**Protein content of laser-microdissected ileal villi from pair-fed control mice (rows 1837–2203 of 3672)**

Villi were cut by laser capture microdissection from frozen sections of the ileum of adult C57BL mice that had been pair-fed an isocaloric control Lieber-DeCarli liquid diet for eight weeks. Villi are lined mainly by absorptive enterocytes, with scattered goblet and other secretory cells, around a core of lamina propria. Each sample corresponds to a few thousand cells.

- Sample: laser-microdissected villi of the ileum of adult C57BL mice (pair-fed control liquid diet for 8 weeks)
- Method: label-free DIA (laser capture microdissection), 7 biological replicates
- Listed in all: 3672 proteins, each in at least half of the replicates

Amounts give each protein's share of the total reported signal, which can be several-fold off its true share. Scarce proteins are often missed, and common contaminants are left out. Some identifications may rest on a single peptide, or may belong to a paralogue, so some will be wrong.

| gene name | name | share (ppm) | seen in |
| --- | --- | --- | --- |
| Msn | Moesin | 59 | 6/7 |
| Skp1 | S-phase kinase-associated protein 1 | 59 | 6/7 |
| Bpnt2 | Golgi-resident adenosine 3',5'-bisphosphate 3'-phosphatase | 59 | 6/7 |
| Ppp2r2a | Serine/threonine-protein phosphatase 2A 55 kDa regulatory subunit B alpha isoform | 59 | 7/7 |
| Rps18 | Small ribosomal subunit protein uS13 | 59 | 7/7 |
| Slc30a7 | Zinc transporter 7 | 58 | 6/7 |
| H2-T23 | H-2 class I histocompatibility antigen, D-37 alpha chain | 58 | 7/7 |
| Akr1c13 | Aldo-keto reductase family 1 member C13 | 58 | 7/7 |
| Kif2a | Kinesin-like protein KIF2A | 58 | 7/7 |
| Shtn1 | Shootin-1 | 58 | 7/7 |
| Cib1 | Calcium and integrin-binding protein 1 | 58 | 6/7 |
| Cd151 | CD151 antigen | 58 | 7/7 |
| Mrpl4 | Large ribosomal subunit protein uL4m | 58 | 7/7 |
| Iars2 | Isoleucine--tRNA ligase, mitochondrial | 58 | 7/7 |
| Parp12 | Protein mono-ADP-ribosyltransferase PARP12 | 58 | 7/7 |
| Ggt5 | Glutathione hydrolase 5 proenzyme | 58 | 6/7 |
| Sts | Steryl-sulfatase | 58 | 7/7 |
| Sec62 | Translocation protein SEC62 | 58 | 7/7 |
| Naa15 | N-alpha-acetyltransferase 15, NatA auxiliary subunit | 58 | 7/7 |
| Wars1 | Tryptophan--tRNA ligase, cytoplasmic | 58 | 7/7 |
| Sigmar1 | Sigma non-opioid intracellular receptor 1 | 58 | 7/7 |
| Cluh | Clustered mitochondria protein homolog | 58 | 7/7 |
| Emb | Embigin | 58 | 7/7 |
| Aip | AH receptor-interacting protein | 58 | 6/7 |
| Ap2a1 | AP-2 complex subunit alpha-1 | 58 | 7/7 |
| Tmem59 | Transmembrane protein 59 | 58 | 6/7 |
| Tmem82 | Transmembrane protein 82 | 58 | 5/7 |
| Pfdn1 | Prefoldin subunit 1 | 58 | 6/7 |
| Tmem70 | Transmembrane protein 70, mitochondrial | 58 | 7/7 |
| Gtpbp4 | GTP-binding protein 4 | 58 | 7/7 |
| Nup98 | Nuclear pore complex protein Nup98-Nup96 | 58 | 7/7 |
| Spink1 | Serine protease inhibitor Kazal-type 1 | 57 | 7/7 |
| Tns1 | Tensin-1 | 57 | 7/7 |
| Usp14 | Ubiquitin carboxyl-terminal hydrolase 14 | 57 | 6/7 |
| Retreg3 | Reticulophagy regulator 3 | 57 | 7/7 |
| Tbl2 | Transducin beta-like protein 2 | 57 | 6/7 |
| Niban2 | Protein Niban 2 | 57 | 7/7 |
| Mtrex | Exosome RNA helicase MTR4 | 57 | 7/7 |
| Htatip2 | Protein HTATIP2 | 57 | 6/7 |
| Slc27a2 | Long-chain fatty acid transport protein 2 | 57 | 7/7 |
| Sepsecs | O-phosphoseryl-tRNA(Sec) selenium transferase | 57 | 7/7 |
| Naalad2 | N-acetylated-alpha-linked acidic dipeptidase 2 | 57 | 7/7 |
| Acadl | Long-chain specific acyl-CoA dehydrogenase, mitochondrial | 57 | 7/7 |
| Cask | Peripheral plasma membrane protein CASK | 57 | 7/7 |
| Itsn1 | Intersectin-1 | 57 | 6/7 |
| Ptpra | Receptor-type tyrosine-protein phosphatase alpha | 57 | 7/7 |
| Flii | Protein flightless-1 homolog | 57 | 6/7 |
| Sumo2/Sumo3 | Small ubiquitin-related modifier 2 | 57 | 7/7 |
| Slc52a2 | Solute carrier family 52, riboflavin transporter, member 2 | 57 | 7/7 |
| Srsf2 | Serine/arginine-rich splicing factor 2 | 57 | 6/7 |
| Mcm2 | DNA replication licensing factor MCM2 | 57 | 5/7 |
| Sec16a | Protein transport protein Sec16A | 57 | 7/7 |
| Otub1 | Ubiquitin thioesterase OTUB1 | 57 | 7/7 |
| Exog | Nuclease EXOG, mitochondrial | 57 | 7/7 |
| Etf1 | Eukaryotic peptide chain release factor subunit 1 | 57 | 7/7 |
| Smad1/Smad5 | Mothers against decapentaplegic homolog 1 | 57 | 6/7 |
| Ppp2cb/Ppp2ca | Serine/threonine-protein phosphatase 2A catalytic subunit beta isoform | 57 | 7/7 |
| Ap1g2 | AP-1 complex subunit gamma-like 2 | 57 | 7/7 |
| Dpt | Dermatopontin | 57 | 6/7 |
| Prkdc | DNA-dependent protein kinase catalytic subunit | 57 | 7/7 |
| Nos2 | Nitric oxide synthase, inducible | 57 | 6/7 |
| Tnpo1 | Transportin-1 | 57 | 7/7 |
| Kctd12 | BTB/POZ domain-containing protein KCTD12 | 56 | 7/7 |
| Asah2 | Neutral ceramidase | 56 | 6/7 |
| Mical1 | [F-actin]-monooxygenase MICAL1 | 56 | 7/7 |
| Antkmt | Adenine nucleotide translocase lysine N-methyltransferase | 56 | 6/7 |
| Emc2 | ER membrane protein complex subunit 2 | 56 | 7/7 |
| Gmps | GMP synthase [glutamine-hydrolyzing] | 56 | 6/7 |
| Phip | PH-interacting protein | 56 | 7/7 |
| Arhgap5 | Rho GTPase-activating protein 5 | 56 | 7/7 |
| Luzp1 | Leucine zipper protein 1 | 56 | 7/7 |
| Ckap5 | Cytoskeleton-associated protein 5 | 56 | 7/7 |
| Emc4 | ER membrane protein complex subunit 4 | 56 | 7/7 |
| Kiaa2013 | Uncharacterized protein KIAA2013 | 56 | 7/7 |
| Cbx5 | Chromobox protein homolog 5 | 56 | 6/7 |
| Syngr3 | Synaptogyrin-3 | 56 | 7/7 |
| Selenot | Thioredoxin reductase-like selenoprotein T | 56 | 7/7 |
| Reep3 | Receptor expression-enhancing protein 3 | 56 | 7/7 |
| Atp2b4 | Plasma membrane calcium-transporting ATPase 4 | 55 | 7/7 |
| Prxl2a | Peroxiredoxin-like 2A | 55 | 7/7 |
| Rap1gap2 | Rap1 GTPase-activating protein 2 | 55 | 7/7 |
| Slc2a9 | Solute carrier family 2, facilitated glucose transporter member 9 | 55 | 7/7 |
| Exoc6b | Exocyst complex component 6B | 55 | 7/7 |
| Psmb9 | Proteasome subunit beta type-9 | 55 | 5/7 |
| Mgll | Monoglyceride lipase | 55 | 7/7 |
| Get3 | ATPase GET3 | 55 | 7/7 |
| Nlrx1 | NLR family member X1 | 55 | 7/7 |
| Dpm3 | Dolichol-phosphate mannosyltransferase subunit 3 | 55 | 7/7 |
| Cnot10 | CCR4-NOT transcription complex subunit 10 | 55 | 7/7 |
| Ddx27 | Probable ATP-dependent RNA helicase DDX27 | 55 | 6/7 |
| Ifi27l2b | Interferon alpha-inducible protein 27-like protein 2B | 55 | 7/7 |
| Rusf1 | RUS family member 1 | 55 | 5/7 |
| Lgals3 | Galectin-3 | 55 | 7/7 |
| Apaf1 | Apoptotic protease-activating factor 1 | 55 | 7/7 |
| Cmtm6 | CKLF-like MARVEL transmembrane domain-containing protein 6 | 55 | 6/7 |
| Plcg2 | 1-phosphatidylinositol 4,5-bisphosphate phosphodiesterase gamma-2 | 55 | 7/7 |
| Tmem165 | Putative divalent cation/proton antiporter TMEM165 | 55 | 7/7 |
| Aqr | RNA helicase aquarius | 55 | 7/7 |
| Amy2a5 | Pancreatic alpha-amylase 2a5 | 55 | 7/7 |
| Gne | Bifunctional UDP-N-acetylglucosamine 2-epimerase/N-acetylmannosamine kinase | 55 | 7/7 |
| Prdx3 | Thioredoxin-dependent peroxide reductase, mitochondrial | 55 | 7/7 |
| Gsdmc2 | Gasdermin-C2 | 55 | 6/7 |
| S100a14 | Protein S100-A14 | 54 | 7/7 |
| Zc3hav1 | Zinc finger CCCH-type antiviral protein 1 | 54 | 7/7 |
| Eif5 | Eukaryotic translation initiation factor 5 | 54 | 7/7 |
| Sun2 | SUN domain-containing protein 2 | 54 | 6/7 |
| Armc8 | Armadillo repeat-containing protein 8 | 54 | 7/7 |
| Mlkl | Mixed lineage kinase domain-like protein | 54 | 6/7 |
| Nup85 | Nuclear pore complex protein Nup85 | 54 | 7/7 |
| Cideb | Lipid transferase CIDEB | 54 | 7/7 |
| Actr2 | Actin-related protein 2 | 54 | 7/7 |
| Ist1 | IST1 homolog | 54 | 7/7 |
| Ap1m2 | AP-1 complex subunit mu-2 | 54 | 6/7 |
| Decr1 | 2,4-dienoyl-CoA reductase [(3E)-enoyl-CoA-producing], mitochondrial | 54 | 7/7 |
| Fau | Ubiquitin-like FUBI-ribosomal protein eS30 fusion protein | 54 | 7/7 |
| Casz1 | Zinc finger protein castor homolog 1 | 54 | 7/7 |
| Lemd3 | Inner nuclear membrane protein Man1 | 54 | 6/7 |
| Glud1 | Glutamate dehydrogenase 1, mitochondrial | 54 | 7/7 |
| Atp6v0a4 | V-type proton ATPase 116 kDa subunit a 4 | 54 | 7/7 |
| Cyp20a1 | Cytochrome P450 20A1 | 54 | 7/7 |
| Atp6ap2 | Renin receptor | 54 | 7/7 |
| Erbb2 | Receptor tyrosine-protein kinase erbB-2 | 54 | 6/7 |
| Clcn2 | Chloride channel protein 2 | 54 | 6/7 |
| Mbd2 | Methyl-CpG-binding domain protein 2 | 54 | 6/7 |
| Flot2 | Flotillin-2 | 54 | 7/7 |
| Sphk2 | Sphingosine kinase 2 | 54 | 6/7 |
| Mon2 | Protein MON2 homolog | 54 | 7/7 |
| Antxr2 | Anthrax toxin receptor 2 | 54 | 7/7 |
| Fermt2 | Fermitin family homolog 2 | 54 | 7/7 |
| Coq9 | Ubiquinone biosynthesis protein COQ9, mitochondrial | 54 | 7/7 |
| Abhd14b | Putative protein-lysine deacylase ABHD14B | 54 | 7/7 |
| Serbp1 | SERPINE1 mRNA-binding protein 1 | 54 | 7/7 |
| Sdc1 | Syndecan-1 | 54 | 7/7 |
| Itpr1 | Inositol 1,4,5-trisphosphate-gated calcium channel ITPR1 | 53 | 7/7 |
| Naprt | Nicotinate phosphoribosyltransferase | 53 | 7/7 |
| Ufc1 | Ubiquitin-fold modifier-conjugating enzyme 1 | 53 | 7/7 |
| Dnaja2 | DnaJ homolog subfamily A member 2 | 53 | 7/7 |
| Xirp2 | Xin actin-binding repeat-containing protein 2 | 53 | 7/7 |
| Mecr | Enoyl-[acyl-carrier-protein] reductase, mitochondrial | 53 | 6/7 |
| Pdgfra | Platelet-derived growth factor receptor alpha | 53 | 7/7 |
| Alox5ap | Arachidonate 5-lipoxygenase-activating protein | 53 | 7/7 |
| Hsd17b10 | 3-hydroxyacyl-CoA dehydrogenase type-2 | 53 | 6/7 |
| Exoc4 | Exocyst complex component 4 | 53 | 7/7 |
| Acbd5 | Acyl-CoA-binding domain-containing protein 5 | 53 | 6/7 |
| Nsun2 | RNA cytosine C(5)-methyltransferase NSUN2 | 53 | 7/7 |
| Ilf2 | Interleukin enhancer-binding factor 2 | 53 | 6/7 |
| Cd2ap | CD2-associated protein | 53 | 7/7 |
| Rap1gds1 | Rap1 GTPase-GDP dissociation stimulator 1 | 53 | 7/7 |
| P2rx1 | P2X purinoceptor 1 | 53 | 7/7 |
| Aadac | Arylacetamide deacetylase | 53 | 7/7 |
| Ik | Protein Red | 53 | 6/7 |
| Ak3 | GTP:AMP phosphotransferase AK3, mitochondrial | 53 | 5/7 |
| Src | Proto-oncogene tyrosine-protein kinase Src | 53 | 7/7 |
| Trappc11 | Trafficking protein particle complex subunit 11 | 53 | 7/7 |
| Gba1 | Lysosomal acid glucosylceramidase | 53 | 7/7 |
| Slc25a35 | Solute carrier family 25 member 35 | 53 | 7/7 |
| Col4a1 | Collagen alpha-1(IV) chain | 53 | 7/7 |
| Atad2 | ATPase family AAA domain-containing protein 2 | 53 | 7/7 |
| Mug1 | Murinoglobulin-1 | 53 | 7/7 |
| Gosr1 | Golgi SNAP receptor complex member 1 | 53 | 6/7 |
| Stx17 | Syntaxin-17 | 52 | 6/7 |
| Smap1 | Stromal membrane-associated protein 1 | 52 | 7/7 |
| Prmt1 | Protein arginine N-methyltransferase 1 | 52 | 6/7 |
| Sh3glb2 | Endophilin-B2 | 52 | 7/7 |
| Nasp | Nuclear autoantigenic sperm protein | 52 | 7/7 |
| Sod1 | Superoxide dismutase [Cu-Zn] | 52 | 5/7 |
| Ptges2 | Prostaglandin E synthase 2 | 52 | 7/7 |
| Cyp2c40 | Cytochrome P450 2C40 | 52 | 7/7 |
| Ptk2b | Protein-tyrosine kinase 2-beta | 52 | 6/7 |
| Larp1 | La-related protein 1 | 52 | 6/7 |
| Slc22a1 | Solute carrier family 22 member 1 | 52 | 4/7 |
| Tsn | Translin | 52 | 7/7 |
| Cracr2a | EF-hand calcium-binding domain-containing protein 4B | 52 | 6/7 |
| Llgl2 | LLGL scribble cell polarity complex component 2 | 52 | 7/7 |
| Ptk7 | Inactive tyrosine-protein kinase 7 | 52 | 7/7 |
| Abhd16a | Phosphatidylserine lipase ABHD16A | 52 | 6/7 |
| Pdzd8 | PDZ domain-containing protein 8 | 52 | 7/7 |
| Arl6ip5 | PRA1 family protein 3 | 52 | 5/7 |
| Ppt1 | Palmitoyl-protein thioesterase 1 | 52 | 7/7 |
| Nup214 | Nuclear pore complex protein Nup214 | 52 | 7/7 |
| Sp100/Csprs | Nuclear autoantigen Sp-100 | 52 | 7/7 |
| Tmem87a | Transmembrane protein 87A | 52 | 7/7 |
| Tm7sf2 | Delta(14)-sterol reductase TM7SF2 | 52 | 7/7 |
| Clic6 | Chloride intracellular channel protein 6 | 52 | 6/7 |
| Mgat3 | Beta-1,4-mannosyl-glycoprotein 4-beta-N-acetylglucosaminyltransferase | 52 | 6/7 |
| Lss | Lanosterol synthase | 52 | 7/7 |
| Ide | Insulin-degrading enzyme | 51 | 6/7 |
| Lpin2 | Phosphatidate phosphatase LPIN2 | 51 | 7/7 |
| Optn | Optineurin | 51 | 7/7 |
| Kpna1 | Importin subunit alpha-5 | 51 | 5/7 |
| Srsf4 | Serine/arginine-rich splicing factor 4 | 51 | 6/7 |
| Abcb6 | ATP-binding cassette sub-family B member 6 | 51 | 7/7 |
| Arhgap17 | Rho GTPase-activating protein 17 | 51 | 7/7 |
| Clcn4 | H(+)/Cl(-) exchange transporter 4 | 51 | 7/7 |
| Cyp4f3 | Cytochrome P450 4F3 | 51 | 7/7 |
| Dpysl2 | Dihydropyrimidinase-related protein 2 | 51 | 7/7 |
| Psmb8 | Proteasome subunit beta type-8 | 51 | 5/7 |
| Gatad2b | Transcriptional repressor p66-beta | 51 | 6/7 |
| Mki67 | Proliferation marker protein Ki-67 | 51 | 7/7 |
| Ddx46 | Probable ATP-dependent RNA helicase DDX46 | 51 | 7/7 |
| Larp4b | La-related protein 4B | 51 | 6/7 |
| Ormdl3/Ormdl2 | ORM1-like protein 3 | 51 | 7/7 |
| Cyp2c55 | Cytochrome P450 2C55 | 51 | 7/7 |
| Ppm1g | Protein phosphatase 1G | 51 | 7/7 |
| Erp29 | Endoplasmic reticulum resident protein 29 | 51 | 7/7 |
| Pkn1 | Serine/threonine-protein kinase N1 | 51 | 7/7 |
| Xpnpep1 | Xaa-Pro aminopeptidase 1 | 51 | 7/7 |
| Numb | Protein numb homolog | 51 | 6/7 |
| Ppp4r1 | Serine/threonine-protein phosphatase 4 regulatory subunit 1 | 50 | 7/7 |
| Ccdc51 | Mitochondrial potassium channel | 50 | 7/7 |
| Flot1 | Flotillin-1 | 50 | 7/7 |
| Zdhhc20 | Palmitoyltransferase ZDHHC20 | 50 | 7/7 |
| Tollip | Toll-interacting protein | 50 | 6/7 |
| Ccdc88b | Coiled-coil domain-containing protein 88B | 50 | 4/7 |
| Tjp3 | Tight junction protein ZO-3 | 50 | 6/7 |
| Csde1 | Cold shock domain-containing protein E1 | 50 | 7/7 |
| Cyp4a14 | Cytochrome P450 4A14 | 50 | 6/7 |
| Dmbt1 | Scavenger receptor cysteine-rich domain-containing protein DMBT1 | 50 | 7/7 |
| Nup50 | Nuclear pore complex protein Nup50 | 50 | 7/7 |
| Col14a1 | Collagen alpha-1(XIV) chain | 50 | 7/7 |
| Stx18 | Syntaxin-18 | 50 | 6/7 |
| Mrpl2 | Large ribosomal subunit protein uL2m | 50 | 7/7 |
| Slc1a5 | Neutral amino acid transporter B(0) | 50 | 7/7 |
| Cd48 | CD48 antigen | 50 | 7/7 |
| Mrpl45 | Large ribosomal subunit protein mL45 | 50 | 6/7 |
| Cwc22 | Pre-mRNA-splicing factor CWC22 homolog | 50 | 6/7 |
| Entpd5 | Ectonucleoside triphosphate diphosphohydrolase 5 | 50 | 6/7 |
| Fdft1 | Squalene synthase | 50 | 6/7 |
| Pdcd6 | Programmed cell death protein 6 | 50 | 7/7 |
| Tmem131 | Transmembrane protein 131 | 50 | 5/7 |
| Gtf3c4 | General transcription factor 3C polypeptide 4 | 50 | 7/7 |
| Plekha6 | Pleckstrin homology domain-containing family A member 6 | 49 | 6/7 |
| Chmp6 | Charged multivesicular body protein 6 | 49 | 7/7 |
| Septin8 | Septin-8 | 49 | 7/7 |
| Bcl2l14 | Apoptosis facilitator Bcl-2-like protein 14 | 49 | 7/7 |
| Pgm3 | Phosphoacetylglucosamine mutase | 49 | 6/7 |
| Gtpbp1 | GTP-binding protein 1 | 49 | 7/7 |
| Lactb | Serine beta-lactamase-like protein LACTB, mitochondrial | 49 | 7/7 |
| Stk24 | Serine/threonine-protein kinase 24 | 49 | 6/7 |
| Ppp1r1b | Protein phosphatase 1 regulatory subunit 1B | 49 | 5/7 |
| Reg3b | Regenerating islet-derived protein 3-beta | 49 | 7/7 |
| Dnajb12 | DnaJ homolog subfamily B member 12 | 49 | 6/7 |
| Gpi | Glucose-6-phosphate isomerase | 49 | 6/7 |
| Ddx17 | Probable ATP-dependent RNA helicase DDX17 | 49 | 6/7 |
| Lrrc8a | Volume-regulated anion channel subunit LRRC8A | 49 | 6/7 |
| Bzw2 | eIF5-mimic protein 1 | 49 | 6/7 |
| Nexn | Nexilin | 49 | 6/7 |
| Gart | Trifunctional purine biosynthetic protein adenosine-3 | 49 | 5/7 |
| Sntb2 | Beta-2-syntrophin | 49 | 7/7 |
| Supt6h | Transcription elongation factor SPT6 | 49 | 7/7 |
| Slc6a8 | Sodium- and chloride-dependent creatine transporter 1 | 49 | 6/7 |
| Septin2 | Septin-2 | 49 | 7/7 |
| Pi4k2a | Phosphatidylinositol 4-kinase type 2-alpha | 49 | 7/7 |
| Strip1 | Striatin-interacting protein 1 | 49 | 7/7 |
| Cachd1 | VWFA and cache domain-containing protein 1 | 48 | 4/7 |
| Pisd | Phosphatidylserine decarboxylase proenzyme, mitochondrial | 48 | 7/7 |
| Csrp1 | Cysteine and glycine-rich protein 1 | 48 | 6/7 |
| Slc35b3 | Adenosine 3'-phospho 5'-phosphosulfate transporter 2 | 48 | 7/7 |
| Rprd1b | Regulation of nuclear pre-mRNA domain-containing protein 1B | 48 | 7/7 |
| Pds5a | Sister chromatid cohesion protein PDS5 homolog A | 48 | 7/7 |
| Vps11 | Vacuolar protein sorting-associated protein 11 homolog | 48 | 7/7 |
| Lnpk | Endoplasmic reticulum junction formation protein lunapark | 48 | 7/7 |
| Pgap1 | GPI inositol-deacylase | 48 | 7/7 |
| Nfkb2 | Nuclear factor NF-kappa-B p100 subunit | 48 | 6/7 |
| Rnf40 | E3 ubiquitin-protein ligase BRE1B | 48 | 7/7 |
| Chmp5 | Charged multivesicular body protein 5 | 48 | 7/7 |
| Dgkq | Diacylglycerol kinase theta | 48 | 6/7 |
| Syk | Tyrosine-protein kinase SYK | 48 | 7/7 |
| Cstf2 | Cleavage stimulation factor subunit 2 | 48 | 7/7 |
| Ipo7 | Importin-7 | 48 | 7/7 |
| Pds5b | Sister chromatid cohesion protein PDS5 homolog B | 48 | 7/7 |
| Herc4 | Probable E3 ubiquitin-protein ligase HERC4 | 48 | 7/7 |
| Vps51 | Vacuolar protein sorting-associated protein 51 homolog | 48 | 7/7 |
| Lars2 | Probable leucine--tRNA ligase, mitochondrial | 48 | 7/7 |
| Vps52 | Vacuolar protein sorting-associated protein 52 homolog | 48 | 6/7 |
| Nt5c3a | Cytosolic 5'-nucleotidase 3A | 48 | 7/7 |
| Oxa1l | Mitochondrial inner membrane protein OXA1L | 48 | 6/7 |
| Zbtb7a | Zinc finger and BTB domain-containing protein 7A | 47 | 7/7 |
| Ndc1 | Nucleoporin NDC1 | 47 | 7/7 |
| Rab3gap2 | Rab3 GTPase-activating protein non-catalytic subunit | 47 | 7/7 |
| Mtap | S-methyl-5'-thioadenosine phosphorylase | 47 | 7/7 |
| Ubap2l | Ubiquitin-associated protein 2-like | 47 | 7/7 |
| Uaca | Uveal autoantigen with coiled-coil domains and ankyrin repeats | 47 | 7/7 |
| Rufy3 | Protein RUFY3 | 47 | 7/7 |
| Safb2 | Scaffold attachment factor B2 | 47 | 6/7 |
| Timmdc1 | Complex I assembly factor TIMMDC1, mitochondrial | 47 | 7/7 |
| Trim12a | Tripartite motif-containing protein 12A | 47 | 7/7 |
| Usp7 | Ubiquitin carboxyl-terminal hydrolase 7 | 47 | 7/7 |
| Map2k2 | Dual specificity mitogen-activated protein kinase kinase 2 | 47 | 6/7 |
| Npnt | Nephronectin | 47 | 7/7 |
| Pebp1 | Phosphatidylethanolamine-binding protein 1 | 47 | 7/7 |
| Csnk1a1 | Casein kinase I isoform alpha | 47 | 7/7 |
| Cdk11b | Cyclin-dependent kinase 11B | 47 | 7/7 |
| Osbpl6 | Oxysterol-binding protein-related protein 6 | 47 | 5/7 |
| Scfd1 | Sec1 family domain-containing protein 1 | 47 | 7/7 |
| Uap1l1 | UDP-N-acetylhexosamine pyrophosphorylase-like protein 1 | 47 | 7/7 |
| H1-1 | Histone H1.1 | 47 | 6/7 |
| Slc2a1 | Solute carrier family 2, facilitated glucose transporter member 1 | 47 | 7/7 |
| Pigo | GPI ethanolamine phosphate transferase 3, catalytic subunit | 47 | 6/7 |
| Hexb | Beta-hexosaminidase subunit beta | 47 | 6/7 |
| Gal3st2 | Galactose-3-O-sulfotransferase 2 | 47 | 7/7 |
| Srp14 | Signal recognition particle 14 kDa protein | 47 | 7/7 |
| Anks1a | Ankyrin repeat and SAM domain-containing protein 1A | 47 | 6/7 |
| Ces1f | Carboxylesterase 1F | 46 | 6/7 |
| RTRAF | RNA transcription, translation and transport factor protein | 46 | 7/7 |
| Mrps15 | Small ribosomal subunit protein uS15m | 46 | 7/7 |
| B4galt1 | Beta-1,4-galactosyltransferase 1 | 46 | 7/7 |
| Nudt4 | Diphosphoinositol polyphosphate phosphohydrolase 2 | 46 | 7/7 |
| Cdc37 | Hsp90 co-chaperone Cdc37 | 46 | 7/7 |
| Abracl | Costars family protein ABRACL | 46 | 7/7 |
| Vcpip1 | Deubiquitinating protein VCPIP1 | 46 | 5/7 |
| Uba2 | SUMO-activating enzyme subunit 2 | 46 | 7/7 |
| Cox15 | Heme A synthase COX15 | 46 | 5/7 |
| Igbp1 | Immunoglobulin-binding protein 1 | 46 | 7/7 |
| Col6a5 | Collagen alpha-5(VI) chain | 46 | 7/7 |
| Galnt3 | Polypeptide N-acetylgalactosaminyltransferase 3 | 46 | 7/7 |
| Smarcd2 | SWI/SNF-related matrix-associated actin-dependent regulator of chromatin subfamily D member 2 | 46 | 6/7 |
| Chmp3 | Charged multivesicular body protein 3 | 46 | 7/7 |
| Bcas2 | Pre-mRNA-splicing factor SPF27 | 46 | 6/7 |
| Lpin3 | Phosphatidate phosphatase LPIN3 | 46 | 7/7 |
| Pi4k2b | Phosphatidylinositol 4-kinase type 2-beta | 46 | 7/7 |
| Nek2/Irak1 | Serine/threonine-protein kinase Nek2 | 46 | 7/7 |
| Afg1l | AFG1-like ATPase | 46 | 7/7 |
| Myo7a | Unconventional myosin-VIIa | 46 | 7/7 |
| Rbmxl1 | RNA binding motif protein, X-linked-like-1 | 46 | 7/7 |
| Ptprh | Receptor-type tyrosine-protein phosphatase H | 45 | 7/7 |
| Usp47 | Ubiquitin carboxyl-terminal hydrolase 47 | 45 | 7/7 |
| Ttc39b | Tetratricopeptide repeat protein 39B | 45 | 7/7 |
| Gorasp2 | Golgi reassembly-stacking protein 2 | 45 | 7/7 |
| Nrm | Nurim | 45 | 6/7 |
| Rnf20 | E3 ubiquitin-protein ligase BRE1A | 45 | 7/7 |
| Styk1 | Tyrosine-protein kinase STYK1 | 45 | 7/7 |
| Ogt | UDP-N-acetylglucosamine--peptide N-acetylglucosaminyltransferase 110 kDa subunit | 45 | 7/7 |
| Gnb1 | Guanine nucleotide-binding protein G(I)/G(S)/G(T) subunit beta-1 | 45 | 7/7 |
| Bcap31 | B-cell receptor-associated protein 31 | 45 | 6/7 |
| Engase | Cytosolic endo-beta-N-acetylglucosaminidase | 45 | 6/7 |
| Tax1bp1 | Tax1-binding protein 1 homolog | 45 | 7/7 |
| Ranbp1 | Ran-specific GTPase-activating protein | 45 | 7/7 |
| Glipr2 | Golgi-associated plant pathogenesis-related protein 1 | 45 | 7/7 |
| Tusc3 | Dolichyl-diphosphooligosaccharide--protein glycosyltransferase subunit TUSC3 | 45 | 6/7 |
| Gimap5/Gimap3 | GTPase IMAP family member 5 | 45 | 7/7 |
| Arhgef1 | Rho guanine nucleotide exchange factor 1 | 45 | 6/7 |
| Rufy1 | RUN and FYVE domain-containing protein 1 | 45 | 7/7 |
| Cth | Cystathionine gamma-lyase | 45 | 7/7 |
| Nol4l | Nucleolar protein 4-like | 45 | 5/7 |
| Mrps22 | Small ribosomal subunit protein mS22 | 45 | 7/7 |
| Gemin5 | Gem-associated protein 5 | 45 | 6/7 |
| Ppp1r12a | Protein phosphatase 1 regulatory subunit 12A | 45 | 7/7 |
| Tubal3 | Tubulin alpha chain-like 3 | 45 | 7/7 |
| Fkbp4 | Peptidyl-prolyl cis-trans isomerase FKBP4 | 45 | 7/7 |
| Adh5 | Alcohol dehydrogenase class-3 | 45 | 6/7 |
| Hspa4l | Heat shock 70 kDa protein 4L | 45 | 7/7 |
| Timm8a2/Timm8a1 | Putative mitochondrial import inner membrane translocase subunit Tim8 A-B | 45 | 6/7 |
| Sema4b | Semaphorin-4B | 45 | 7/7 |
| B4galt5 | Beta-1,4-galactosyltransferase 5 | 45 | 6/7 |
| Yipf6 | Protein YIPF6 | 45 | 7/7 |
| Thrap3 | Thyroid hormone receptor-associated protein 3 | 45 | 7/7 |
| Vwa1 | von Willebrand factor A domain-containing protein 1 | 45 | 7/7 |
| Gsta2/Gsta1 | Glutathione S-transferase A2 | 44 | 7/7 |
| Exoc8 | Exocyst complex component 8 | 44 | 7/7 |
| Mboat7 | Membrane-bound acylglycerophosphatidylinositol O-acyltransferase MBOAT7 | 44 | 7/7 |
| Mospd2 | Motile sperm domain-containing protein 2 | 44 | 7/7 |
| Xab2 | Pre-mRNA-splicing factor SYF1 | 44 | 7/7 |
| Ccar2 | Cell cycle and apoptosis regulator protein 2 | 44 | 7/7 |
| Smc2 | Structural maintenance of chromosomes protein 2 | 44 | 5/7 |
| Golim4 | Golgi integral membrane protein 4 | 44 | 7/7 |
| Atg9a | Autophagy-related protein 9A | 44 | 7/7 |